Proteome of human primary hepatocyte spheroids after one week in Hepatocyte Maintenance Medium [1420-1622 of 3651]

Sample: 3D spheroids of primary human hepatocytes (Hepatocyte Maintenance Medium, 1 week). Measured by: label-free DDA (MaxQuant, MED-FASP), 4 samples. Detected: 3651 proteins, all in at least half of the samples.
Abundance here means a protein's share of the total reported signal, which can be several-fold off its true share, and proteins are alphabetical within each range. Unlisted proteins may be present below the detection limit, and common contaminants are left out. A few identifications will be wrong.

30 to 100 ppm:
* ABCB11
* ABCE1
* ACMSD
* AFDN
* AFMID
* AGPAT3
* AP1G1
* AP2A1
* AP3B1
* ARL8B
* ARPC4
* ASGR2
* ATP6V1G1
* BCKDK
* BCL2L13
* BCS1L
* CAPZA2
* CARS1
* CDC27
* CEACAM1
* CHCHD4
* CLIP1
* CNBP
* COL18A1
* COQ5
* CPN2
* CRK
* CRP
* CTSA
* DBNL
* DDX17
* DHRS7B
* DHX15
* DNAJA3
* DNM1L
* DNPEP
* DPP7
* DYSF
* EDF1
* EFTUD2
* EIF3D
* EIF3H
* EIF4E
* EIF5B
* EIF6
* ELMOD2
* ELOVL5
* EMC1
* EMD
* EPB41
* FAF2
* FAM114A1
* FARSA
* FDX1
* FIS1
* FMC1/LUC7L2
* GBF1
* GBP2
* GCK
* GDI1
* GFM1
* GJB1
* GLRX5
* GMPPB
* GMPR2
* GNG12
* GYS1
* HAL
* HBB
* HIP1R
* HM13
* HNRNPUL2
* HSPH1
* IDE
* IPO5
* IPO7
* IRGQ
* KPNA4
* LAMP2
* LBP
* LHPP
* LMF2
* LPP
* MACROH2A1
* MASP2
* MAT2B
* MCFD2
* MOV10
* MPI
* MTAP
* MTARC1
* NAP1L4
* NDRG1
* NDUFA6
* NDUFB1
* NDUFB3
* NDUFB6
* NDUFC2/NDUFC2-KCTD14
* NME1
* NUCKS1
* NUTF2
* OAT
* OSBP
* PCBD1
* PHKA2
* PHKG2
* PICALM
* PLA2G12B
* PLCG2
* PLIN4
* PNMA2
* POSTN
* PPCS
* PPM1A
* PRKAA1
* PRMT5
* PRPF19
* PTCD3
* PTPN11
* RAB10
* RAC1
* RANBP1
* RPL36AL
* RPL37A
* RPS27L
* RPS28
* RUVBL2
* S100A8
* SCFD1
* SDC4
* SDF4
* SEC22B
* SEC23B
* SEPSECS
* SERPINB6
* SERPIND1
* SGPL1
* SH3BGRL3
* SIL1
* SMAP
* SNRNP70
* SNRPD1
* SNRPE
* SRSF2
* STRAP
* SUGT1
* SULT1E1
* SYAP1
* TARDBP
* TES
* TFG
* THRAP3
* TIMM13
* TM7SF2
* TMBIM6
* TMEM82
* TNKS1BP1
* TOMM40
* TRAM1
* TSTD1
* TWF2
* TXN2
* UFC1
* UFM1
* VASP
* VAT1
* VPS26A
* VTA1
* ZMPSTE24

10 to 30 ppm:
* A1BG
* AHSA1
* AIMP1
* C8G
* CAPRIN1
* CMAS
* CTBP1
* CUL4A
* DYNC1LI1
* ECPAS
* EHD4
* EIF2B1
* FMO4
* GCAT
* GSTZ1
* HMOX2
* ISG15
* LAD1
* LSR
* NACA
* PARP9
* PDHX
* PMPCB
* PRMT1
* PTGR3
* PURA
* RANBP2
* RMDN1
* SCO1
* SYVN1
* TARS2
* TGFBI
* UBE2V1
* VKORC1